# D-3-phosphoglycerate dehydrogenase (serA), Rhizobium favelukesii [W6RDY1]

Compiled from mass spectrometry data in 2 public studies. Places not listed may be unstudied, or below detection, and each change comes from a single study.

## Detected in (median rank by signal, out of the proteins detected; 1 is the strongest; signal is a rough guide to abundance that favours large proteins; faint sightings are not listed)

cultured cells | #420 of 3300 (1 study)

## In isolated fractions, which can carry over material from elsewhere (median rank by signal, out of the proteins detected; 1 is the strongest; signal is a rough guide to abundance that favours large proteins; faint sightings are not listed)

cultured cells, membranes | #3 of 2800 (1 study)
cultured cells, cytosol | #27 of 1800 (1 study)

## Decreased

acid stress (pH 4.6) vs neutral pH 7 [cytosolic protein fraction of Rhizobium favelukesii LPU83 cultures]: 2.5-fold (n=3)